**ESPN Espin, Homo sapiens [B1AK53]**

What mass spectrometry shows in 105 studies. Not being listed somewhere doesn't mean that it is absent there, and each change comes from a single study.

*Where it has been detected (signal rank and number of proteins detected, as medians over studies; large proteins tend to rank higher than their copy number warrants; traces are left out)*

- VL-17A cells [#790 of 6100 (1 study)]
- intestine [#490 of 2200 (1 study)]
- colon organoids [#1200 of 6800 (1 study)]
- sperm [#1200 of 5000 (5 studies, 500 to 5900)]
- Ishikawa cells [#1200 of 5400 (2 studies, 310 to 2100)]
- intestinal organoid monolayers (Homo sapiens with microbial community) [#2000 of 6300 (1 study)]
- jejunal enterocytes [#2200 of 6200 (1 study)]
- kidney tubulointerstitium [#2400 of 6800 (1 study)]
- jejunal enteroids [#2400 of 6700 (1 study)]
- primary hepatocytes [#2200 of 5400 (2 studies, 2000 to 2400)]
- colon cancer cells [#2400 of 6100 (1 study)]
- EBC-1 cells [#2200 of 5000 (2 studies, 1400 to 3000)]
- hepatocytes [#2100 of 4500 (5 studies, 1900 to 3400)]
- HepG2 cells [#3000 of 7900 (8 studies, middle half 2600 to 3900)]
- jejunal mucosa [#2700 of 6400 (1 study)]
- liver [#2300 of 4700 (5 studies, 1800 to 3100)]
- SW480 cells [#3100 of 7900 (3 studies, 2700 to 4500)]
- kidney tubules [#2500 of 5000 (1 study)]
- C3A cells [#2100 of 3400 (1 study)]
- kidney [#2000 of 3000 (2 studies, 1300 to 2700)]
- SK-OV-3 cells [#2600 of 4800 (1 study)]
- hepatocyte spheroids [#2200 of 3700 (1 study)]
- kidney cortex [#2900 of 6200 (1 study)]
- Caco-2 cells [#3000 of 6000 (2 studies, 1700 to 4400)]
- PeTa cells [#2400 of 3700 (1 study)]
- organotypic epidermis [#3300 of 6700 (1 study)]
- liver spheroids [#3100 of 5900 (1 study)]
- testis [#3200 of 5700 (1 study)]
- SW620 cells [#4000 of 7900 (1 study)]
- Huh7 cells [#3900 of 7500 (2 studies, 3800 to 4000)]
- ovarian tumor [#3800 of 6400 (1 study)]
- skin organoid epidermis [#4000 of 7100 (1 study)]
- colon goblet cells [#3900 of 6800 (1 study)]
- enteroids [#3800 of 6300 (1 study)]
- KYSE-270 cells [#4400 of 8300 (1 study)]
- HCT116 cells [#4000 of 6700 (14 studies, middle half 3400 to 4200)]
- MCF7 cells [#4300 of 7200 (5 studies, 2000 to 4400)]
- bronchial epithelial cells [#3800 of 5500 (1 study)]
- A549 cells [#4700 of 8200 (1 study)]
- Huh7 cells (Homo sapiens with SARS coronavirus) [#4300 of 6500 (1 study)]
- BT-474 cells [#4800 of 8000 (2 studies, 3500 to 6000)]
- Huh7 cells (Homo sapiens with MERS coronavirus) [#4400 of 6900 (1 study)]
- Merkel cell carcinoma xenograft tumor (Homo sapiens with Mus musculus) [#6000 of 11000 (1 study)]
- gastric cancer cell lines [#5000 of 7500 (1 study)]
- placenta barrier model [#5000 of 7200 (1 study)]
- HaCaT cells [#5600 of 9000 (2 studies, 5400 to 5900)]
- induced pluripotent stem cells [#5800 of 9600 (1 study)]
- A375 cells [#5700 of 9000 (1 study)]
- SU.86.86 cells [#5500 of 7900 (1 study)]

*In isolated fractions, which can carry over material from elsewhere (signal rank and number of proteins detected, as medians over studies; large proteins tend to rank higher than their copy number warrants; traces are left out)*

- amniotic fluid, extracellular vesicles [#780 of 3400 (1 study)]
- HCT116 cells, membranes [#890 of 3800 (1 study)]

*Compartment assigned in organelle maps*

- cytosol [NCI-H2009 cells]

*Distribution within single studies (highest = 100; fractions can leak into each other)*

- HCC70 cells 100, HCC1187 cells 89, SK-BR-3 cells 88, MCF7 cells 63, down to BT-549 cells 34
- MDA-MB-453 cells 100, HCC1937 cells 67, HCC1599 cells 54, SUM185PE cells 53, down to BT-549 cells 34
- HepG2 cells 100, HuH-6 cells 76, PLC/PRF/5 cells 66, HLF cells 55, down to SNU-387 cells 16
- HepG2 cells 100, Huh-6 cells 76, PLC/PRF/5 cells 66, HLF cells 54, down to PH5CM-LTb1 cells 8

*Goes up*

- 3D culture vs 2D culture [human C3A hepatocellular carcinoma cells]: 1.8-fold (n=3)
- PHD2 and GSTP1 double knockout vs control [human HT29 colorectal cancer cells]: 1.8-fold (n=3)
- day 7 vs day 0 of differentiation [human imBMEP-A immortalized bone marrow erythroid progenitor cells]: 3.3-fold (n=8)
- day 1 vs day 0 of neuronal differentiation [H9 human embryonic stem cells differentiating into induced neurons by NGN2 induction]: 2.1-fold (n=2)
- day 7 of neuronal induction vs undifferentiated iPSCs [human iPSC-derived cells carrying doxycycline-inducible NGN2, cultured feeder-free]: quantified only in Day 7 neurons (n=3)
- day 14 of neuronal induction vs undifferentiated iPSCs [human iPSC-derived cells carrying doxycycline-inducible NGN2, cultured feeder-free]: quantified only in Day 14 neurons (n=3)
- day 13 of differentiation vs day 0 iPSCs [human Ff-I01 iPSCs differentiated into hepatocyte-like cells in 2D culture]: 5.1-fold (n=3)
- day 17 of differentiation vs day 0 iPSCs [human Ff-I01 iPSCs differentiated into hepatocyte-like cells in 2D culture]: 15-fold (n=2)
- day 21 of differentiation vs day 0 iPSCs [human Ff-I01 iPSCs differentiated into hepatocyte-like cells in 2D culture]: 16-fold (n=3)
- compound T (48 h) vs DMSO [human LNCaP cells]: quantified only in LNCaP T (n=3)
- day 15 of differentiation vs day 0, wild type [human LUHMES cells differentiated towards neurons in culture]: quantified only in WT day 15 (n=3)
- hypospermatogenesis vs obstructive azoospermia with normal spermatogenesis [formalin-fixed paraffin-embedded testis biopsies from men with azoospermia]: 17-fold (n=9)
- Sertoli cell only syndrome vs obstructive azoospermia with normal spermatogenesis [formalin-fixed paraffin-embedded testis biopsies from men with azoospermia]: 36-fold (n=9)

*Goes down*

- DZNep vs vehicle, mock-infected [primary normal human bronchial epithelial cells (NHBE) grown in culture]: 2.7-fold (n=6)
- DZNep vs vehicle, SARS-CoV infected [primary normal human bronchial epithelial cells (NHBE) grown in culture]: 1.8-fold (n=6)
- SARS-CoV-2 infection vs mock, both vehicle-treated [primary normal human bronchial epithelial cells (NHBE) grown in culture]: 2-fold (n=6)
- embryoid body differentiation vs undifferentiated stem cells [embryoid bodies differentiated from human H9 embryonic stem cells vs human H9 embryonic stem cells]: 1.8-fold (n=3)
- toxic epidermal necrolysis vs healthy skin [pan-cytokeratin-positive keratinocytes laser-microdissected from FFPE skin biopsies of people]: 2.1-fold (n=5)
- TM9SF2 knockdown vs non-targeting shRNA control [human H460 lung cancer cells]: 1.6-fold (n=3)
- PNPLA3-I148M vs wild-type PNPLA3 [human Hep3B hepatoma cells with endogenous PNPLA3 (HiBiT-tagged)]: 1.3-fold (n=8)
- PNPLA3-I148M vs wild-type PNPLA3, both treated with oleic acid for 16 h [human Hep3B hepatoma cells with endogenous PNPLA3 (HiBiT-tagged)]: 1.4-fold (n=8)
- MERS-CoV infection (24 h) vs mock [human Huh7 hepatoma cells]: 1.6-fold (n=3)
- day 4 vs day 0 of neuronal differentiation [H9 human embryonic stem cells differentiating into induced neurons by NGN2 induction]: 2.2-fold (n=2)
- day 6 vs day 0 of neuronal differentiation [H9 human embryonic stem cells differentiating into induced neurons by NGN2 induction]: 5.5-fold (n=2)
- day 8 vs day 0 of neuronal differentiation [H9 human embryonic stem cells differentiating into induced neurons by NGN2 induction]: 5.7-fold (n=2)
- day 10 vs day 0 of neuronal differentiation [H9 human embryonic stem cells differentiating into induced neurons by NGN2 induction]: 6.3-fold (n=2)
- day 12 vs day 0 of neuronal differentiation [H9 human embryonic stem cells differentiating into induced neurons by NGN2 induction]: 4.9-fold (n=2)
- lesional vs non-lesional skin of psoriasis patients [laser-microdissected inner epidermis (excluding stratum corneum) of human skin biopsies]: 2.1-fold (n=8)
- lesional psoriasis skin vs healthy control skin [laser-microdissected inner epidermis (excluding stratum corneum) of human skin biopsies]: 1.8-fold (n=8)
- ischemia-reperfusion stage 2 vs normal tissue [human intestine tissue]: 3.8-fold (n=3)
- lymphocyte-rich hepatocellular carcinoma vs adjacent normal tissue [formalin-fixed paraffin-embedded liver tissue from patients with hepatocellular carcinoma]: 2.3-fold (n=13)
- severe alcohol-related hepatitis vs healthy liver [RIPA-soluble protein fraction of human liver tissue]: 1.9-fold (n=11)
- autoimmune hepatitis vs metabolic dysfunction-associated steatotic liver disease [liver tissue of adults]: 1.6-fold (n=15)
- long-term estrogen-deprived (LTED) vs parental, both serum-starved and unstimulated [human MCF7 breast cancer cells]: quantified only in parental 0 min (n=3)
- tamoxifen-resistant (TAMR) vs parental, both serum-starved and unstimulated [human MCF7 breast cancer cells]: 2-fold (n=3)
- long-term estrogen-deprived (LTED) cells in their own estrogen-free medium vs parental cells in normal medium [human MCF7 breast cancer cells]: 13-fold (n=3)
- tamoxifen-resistant (TAMR) cells with 4-hydroxytamoxifen vs parental cells in normal medium [human MCF7 breast cancer cells]: 2.1-fold (n=3)
- long-term estrogen deprivation vs parental regular medium [human MCF7 breast cancer cells]: 12-fold (n=3)
- day 59 duct-like organoids vs day 13 pancreatic progenitors [pancreatic cells differentiated in vitro from human embryonic stem cell line HUES8]: 1.3-fold (n=3)
- compound T (48 h) vs DMSO [human PC3 cells]: 2-fold (n=3)
- 48 h after enzymatic dissociation vs undissociated monolayer [human induced pluripotent stem cell-derived retinal pigment epithelium monolayers]: 1.6-fold (n=3)
- 10-fold excess cysteine vs complete medium (24 h) [human SKBR3 cells]: 1.5-fold (n=3)
- SW620 vs SW480 cells [human SW620 colorectal adenocarcinoma cells vs human SW480 colorectal adenocarcinoma cells]: 2.2-fold (n=3)
- 100 mM ethanol for 48 h vs untreated [human VL-17A cells (HepG2 derivative overexpressing alcohol dehydrogenase and CYP2E1)]: 1.7-fold (n=5)

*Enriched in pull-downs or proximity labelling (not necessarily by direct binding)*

- BBS6-GFP pull-down vs GFP alone [anti-GFP pull-downs from human HEK293T cells transfected with GFP constructs]: quantified only in BBS6 bait (n=4)

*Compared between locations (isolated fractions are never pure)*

- HepG2 cells vs PH5CH hepatocytes [Homo sapiens]: 4.1-fold higher (n=3)
- large extracellular vesicles vs cell lysate [human SW620 colorectal cancer cells]: quantified only in SW620 lEV (n=3)

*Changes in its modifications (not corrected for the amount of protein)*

- S338 and/or S342 phosphorylation (B1AK53): 10% serum (10 min) vs untreated [human BT-474 cells]: 4-fold higher (n=4)
- S338 and/or S342 phosphorylation (B1AK53): 10% serum (10 min) vs untreated [human HaCaT cells]: 7-fold higher (n=4)
- S338 and/or S342 phosphorylation (B1AK53): Salmonella infection (30 min) vs uninfected [human HCT116 cells]: 1.9-fold higher (n=3)
- S338 and/or S342 phosphorylation (B1AK53): Salmonella infection for 2 h vs 30 min [human HCT116 cells]: 2-fold lower (n=3)
- S515 phosphorylation (B1AK53): 10% serum (10 min) vs untreated [human HaCaT cells]: 6.3-fold higher (n=4)
- S647 phosphorylation (B1AK53): 10% serum (10 min) vs untreated [human BT-474 cells]: 1.5-fold higher (n=4)
- S647 phosphorylation (B1AK53): Salmonella infection (30 min) vs uninfected [human HCT116 cells]: 3-fold higher (n=3)
- S647 phosphorylation (B1AK53): Salmonella infection (2 h) vs uninfected [human HCT116 cells]: 2.5-fold higher (n=3)
- S690 phosphorylation (B1AK53): 10% serum (10 min) vs untreated [human HepG2 cells]: 1.8-fold higher (n=4)